Saal1 Protein SAAL1, Mus musculus

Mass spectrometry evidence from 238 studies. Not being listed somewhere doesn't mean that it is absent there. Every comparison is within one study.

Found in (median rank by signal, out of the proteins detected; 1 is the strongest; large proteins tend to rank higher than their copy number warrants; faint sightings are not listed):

  B16 cells: #1200 of 5600 (1 study)
  lens fiber cells: #850 of 2300 (1 study)
  retinal progenitor cells: #1300 of 4700 (1 study)
  CGR8 cells: #1600 of 6000 (1 study)
  mini-oocytes: #1700 of 6000 (1 study)
  LLC cells: #1600 of 5500 (1 study)
  N9 microglia: #1800 of 6300 (1 study)
  round spermatids: #1800 of 6100 (2 studies, 1400 to 2100)
  mast cells: #1900 of 6600 (1 study)
  blood progenitor cells: #2200 of 8300 (1 study)
  MH22a cells: #1900 of 6300 (1 study)
  embryo head: #2100 of 7400 (1 study)
  anterior presomitic mesoderm: #2200 of 7500 (1 study)
  somites: #2200 of 7500 (1 study)
  posterior presomitic mesoderm: #2200 of 7400 (1 study)
  neocortex: #1900 of 5100 (1 study)
  ML-1 cells: #2200 of 7000 (1 study)
  fetal liver HSPCs: #1600 of 3800 (1 study)
  embryonic cerebral cortex: #2200 of 6200 (2 studies, 1900 to 2500)
  pluripotent stem cells: #2500 of 7000 (1 study)
  cytotoxic T cells: #2400 of 6600 (5 studies, 2000 to 2900)
  reticulocytes: #1400 of 2000 (1 study)
  thymus: #2700 of 7800 (3 studies, 2200 to 2900)
  B16-F10 cells: #2600 of 7400 (1 study)
  muscle stem cells: #2500 of 6900 (1 study)
  Th2 cells: #2600 of 7200 (1 study)
  full-grown oocytes: #2000 of 4200 (1 study)
  head: #2400 of 5800 (1 study)
  cortical neurons (Mus musculus with West Nile virus): #2200 of 4800 (1 study)
  pancreatic epithelial cells: #2400 of 5400 (1 study)
  lung fibroblasts: #2800 of 7100 (1 study)
  activated B cells: #2900 of 7800 (2 studies, 2800 to 3000)
  preMegE bone marrow progenitors: #2200 of 4200 (1 study)
  muscle satellite cells: #1700 of 2700 (1 study)
  bone marrow pro/pre-B cells: #2200 of 4200 (1 study)
  embryo: #2500 of 5700 (1 study)
  pre-B cells: #1900 of 3100 (1 study)
  γδT17 cells: #2700 of 6100 (1 study)
  lens: #1900 of 3100 (2 studies, 1700 to 2200)
  iKras PDAC cells: #2500 of 5100 (1 study)
  NSC-34 cells: #2800 of 6300 (1 study)
  Ba/F3 cells: #2500 of 4900 (3 studies, 1300 to 3400)
  B cells: #3000 of 6800 (2 studies)
  testis: #3000 of 6600 (6 studies, 2500 to 3800)
  embryonic stem cells: #2700 of 5200 (19 studies, middle half 2400 to 3100)
  preCFU-E bone marrow progenitors: #2500 of 4400 (1 study)
  intestine: #3300 of 7800 (2 studies, 2500 to 4100)
  cortical cultures (Mus musculus with Human alphaherpesvirus 1): #2400 of 4100 (1 study)
  T cells: #3100 of 6800 (2 studies, 2900 to 3300)
  AML12 cells: #2900 of 5800 (2 studies, 2500 to 3300)
  morula: #2200 of 3300 (1 study)
  hepatoma cells: #3500 of 8600 (1 study)
  embryonic fibroblasts: #3200 of 6800 (14 studies, middle half 2700 to 3800)
  bEnd.3 cells: #2900 of 5300 (2 studies, 2500 to 3200)
  NIH-3T3 cells: #3200 of 6800 (3 studies, 2600 to 4000)
  dorsal root ganglion: #3700 of 8800 (2 studies, 3400 to 4100)
  cortex: #3300 of 6700 (1 study)
  spleen T cells: #2300 of 3300 (1 study)
  spermatogonia: #3500 of 7300 (1 study)
  CD8+ T cells: #3300 of 6800 (8 studies, middle half 2800 to 3600)
  CD4+ T cells: #3300 of 6600 (6 studies, 2200 to 4300)
  bone marrow-derived macrophages: #3300 of 6500 (3 studies, 3300 to 3800)
  immortalized bone marrow-derived macrophages: #3000 of 5400 (2 studies, 2800 to 3200)
  femur: #3200 of 6200 (1 study)
  lung tumor: #2700 of 4400 (1 study)
  skin fibroblasts: #3000 of 5400 (1 study)
  spermatocytes: #3400 of 7000 (1 study)
  retina: #3400 of 6700 (4 studies, 2700 to 4100)
  Pfa1 cells: #2600 of 4100 (1 study)
  blastocyst: #2700 of 4200 (1 study)
  spinal cord neural stem cells: #3000 of 5400 (1 study)
  pancreatic cancer cells: #3500 of 7100 (1 study)
  C2C12 cells: #3200 of 6100 (2 studies, 3000 to 3400)
  AML cells: #3100 of 5600 (1 study)
  natural killer cells: #2800 of 4600 (2 studies, 2400 to 3200)
  forearm bone: #3400 of 6400 (1 study)
  hepatocytes: #3200 of 5800 (2 studies, 2200 to 4200)
  bone marrow neutrophils: #2800 of 4200 (1 study)
  RAW264.7 cells: #3000 of 5100 (4 studies, 1300 to 3600)
  Neuro-2a cells: #3700 of 7200 (2 studies, 2500 to 4800)
  pericytes: #3100 of 5000 (1 study)
  bone marrow monocytes: #2800 of 4100 (1 study)
  cortical astrocytes: #3500 of 6500 (1 study)
  pelvis: #3400 of 6100 (1 study)
  cortical neurons: #3200 of 5500 (4 studies, 2400 to 3500)
  cortical cultures: #2800 of 4200 (1 study)
  IMG microglial cells: #3800 of 7700 (2 studies, 3200 to 4400)
  astrocytes: #3600 of 6800 (2 studies, 3500 to 3700)
  microglia: #3500 of 6300 (7 studies, 2400 to 4500)
  MutuDC cells: #3500 of 6400 (1 study)
  lymph node T cells: #3700 of 7000 (1 study)
  gastruloids: #3300 of 5500 (1 study)
  LM3 cells: #3400 of 5800 (1 study)
  activated splenocytes: #3300 of 5000 (1 study)
  fibroblasts: #3700 of 6400 (2 studies, 2800 to 4500)
  colon epithelial cells: #3800 of 6800 (3 studies, 2700 to 4000)
  ovary: #3800 of 6900 (2 studies, 3700 to 4000)
  spinal cord stem cell cultures: #3200 of 4900 (1 study)
  cardiac outflow tract: #3700 of 6200 (1 study)
  spleen B cells: #3600 of 5900 (2 studies, 3200 to 4000)
  spinal cord macrophages: #4300 of 8400 (1 study)
  spleen: #4300 of 8200 (6 studies, 2700 to 5400)
  MEF cells: #3400 of 5100 (1 study)
  peritoneal macrophages: #3900 of 6800 (1 study)
  brain: #4200 of 7700 (6 studies, 3700 to 5500)
  pancreas: #4300 of 7900 (1 study)
  primary myoblasts: #3700 of 6000 (1 study)
  BV-2 cells: #3800 of 6200 (3 studies, 2600 to 3800)
  immortalized macrophages: #3400 of 4900 (1 study)
  midbrain: #3500 of 5100 (1 study)
  skeletal muscle: #4300 of 7500 (2 studies, 3600 to 5000)
  kidney: #4300 of 7500 (4 studies, 2900 to 4600)
  striatum: #3600 of 5100 (1 study)
  mIMCD3 cells: #3700 of 5400 (1 study)
  colon: #4900 of 9400 (2 studies, 4000 to 5800)
  E0771 cells: #4000 of 6000 (1 study)
  Hepa 1-6 cells: #4500 of 7800 (1 study)
  small cell lung cancer cells: #4000 of 5700 (1 study)
  lung: #4200 of 6500 (8 studies, middle half 3800 to 5000)
  bone marrow: #4700 of 7600 (2 studies, 4200 to 5200)
  cerebellum: #4500 of 6900 (3 studies, 3700 to 4700)
  hippocampus: #4700 of 7700 (3 studies, 3400 to 5300)
  Th17 cells: #4200 of 6000 (1 study)
  hematopoietic progenitor cells: #4400 of 6600 (1 study)
  podocytes: #4700 of 7400 (1 study)
  liver: #4700 of 7300 (11 studies, middle half 3400 to 5200)
  gonadal white adipocytes: #5000 of 7600 (1 study)
  visceral adipose tissue: #5600 of 8700 (1 study)
  forebrain: #5200 of 7600 (1 study)
  subcutaneous adipose tissue: #5700 of 8700 (1 study)
  thalamus: #5800 of 8800 (1 study)
  kidney glomerulus: #6100 of 8800 (1 study)
  primary neurons: #6300 of 9200 (1 study)
  glomeruli: #6700 of 9700 (1 study)

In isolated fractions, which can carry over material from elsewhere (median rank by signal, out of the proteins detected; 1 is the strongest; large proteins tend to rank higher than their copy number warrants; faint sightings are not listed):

  brain endothelial cells, extracellular vesicles: #1100 of 4900 (1 study)
  embryonic stem cells, chromatin: #1800 of 7900 (1 study)
  bone marrow, cytoplasm: #2100 of 7300 (1 study)

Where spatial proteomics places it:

  cytoplasm (UniProt gives nucleus): liver

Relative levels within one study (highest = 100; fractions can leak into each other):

  microglia 100, BV-2 cells 69, cultured microglia 15
  dorsal root ganglion 100, paw skin 52, sciatic nerve 28, dorsal spinal cord 25
  fractions of neural stem cells: cytosol 100, whole 54, nucleus 8

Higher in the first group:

  inguinal white adipose tissue of adult male C57BL/6J mice | high-fat diet-induced obesity vs chow-fed control | 2× (n=5)
  oocyte-like cells (mini-oocytes) induced in culture from mouse embryonic stem cells vs fully grown oocytes collected from ovaries of mice | 4F mini-oocytes (day 21) vs in vivo fully grown oocytes | 1.8× (n=3)
  oocyte-like cells (mini-oocytes) induced in culture from mouse embryonic stem cells vs fully grown oocytes collected from ovaries of mice | 8F mini-oocytes (day 21) vs in vivo fully grown oocytes | 1.9× (n=3)

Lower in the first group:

  primary B cells from mouse lymph nodes | activated vs naive | 2× (n=3)
  CD19+ B cells sorted from lymph nodes of adult C57BL/6 mice | LPS and IL-4 (24 h) vs naive | 1.8× (n=3)
  B cells purified from lymph nodes of adult C57BL/6 mice | anti-IgM (40 h) vs naive | 1.5× (n=3)
  B cells purified from lymph nodes of adult C57BL/6 mice | anti-IgM + IL-4 (40 h) vs naive | 1.6× (n=3)
  single pre-implantation mouse embryos | mTOR inhibitor (5 days) vs normal E4.5 | 2.2× (n=4)
  membrane fraction of bone marrow cells from INR leukemic mice co-cultured with bone marrow endothelial cells | Compound 27 Elovl1 inhibitor (7 days) vs vehicle | 1.6× (n=3)
  brain of C57BL/6J mice | 4 weeks vs 1 week of age | 2.1× (n=9)
  primary CD4+ T cells from mice transduced with an empty vector | CD3/CD28 activation for 48 h vs non-stimulated, empty vector | 1.6× (n=4)
  mouse embryonic fibroblasts and early iPSC colonies during reprogramming with Yamanaka factors | CYLD-deficient vs wild-type, day 3 of reprogramming | 2.1× (n=3)
  mouse embryonic fibroblasts and early iPSC colonies during reprogramming with Yamanaka factors | CYLD-deficient vs wild-type, day 4 of reprogramming | 1.7× (n=3)
  mouse embryonic fibroblasts and early iPSC colonies during reprogramming with Yamanaka factors | day 3 vs day 0 of reprogramming, CYLD-deficient | 1.6× (n=3)
  kidney of C57BL/6J mice | 4 weeks vs 1 week of age | 2.2× (n=10)
  cultured primary mouse mast cells | IgE and IL-4 vs untreated | 2× (n=4)
  cultured primary mouse mast cells | IgE, IL-4 and IL-33 vs untreated | 1.6× (n=4)
  allograft tumors of mouse melanoma cells grown in C57BL/6 mice | Ndufs4 knockout vs non-targeting control | 1.3× (n=4)
  testis of six-week-old male C57 mice | NHWD870 (4 mg/kg, 3 weeks) vs untreated | 1.3× (n=3)

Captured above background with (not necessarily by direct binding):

  streptavidin pull-downs of biotin-tetrazine clicked proteins from mouse DC2.4 dendritic cells | 10 µM sterculic acid vs vehicle, no LPS | 2.8× (n=3)
  streptavidin pull-downs of biotin-tetrazine clicked proteins from mouse DC2.4 dendritic cells | 10 µM sterculic acid vs vehicle, both after 100 ng/mL LPS for 24 h | 2.7× (n=3)

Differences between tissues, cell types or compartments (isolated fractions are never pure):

  Mus musculus | dorsal spinal cord vs dorsal root ganglia | 3.9× lower (n=6)
  FACS-sorted cells from mouse embryonic stem cell-derived gastruloids | RFP-positive vs reporter-negative cells | 1.5× lower (n=3)
  mouse neural stem cells | nucleus vs whole cell input | 6.6× lower (n=4)
  mouse neural stem cells | nucleus vs cytosol | 12× lower (n=4)
  Mus musculus | pDC vs cDC1 | 1.5× higher (n=4)
  Mus musculus | thymus vs spleen | 1.6× higher (n=3)

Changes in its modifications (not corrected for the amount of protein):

  S6 phosphorylation (Q9D2C2): mouse embryonic stem cells grown in SILAC medium | etoposide (0.5 µM, 4 h) vs untreated | 1.5× higher (n=2)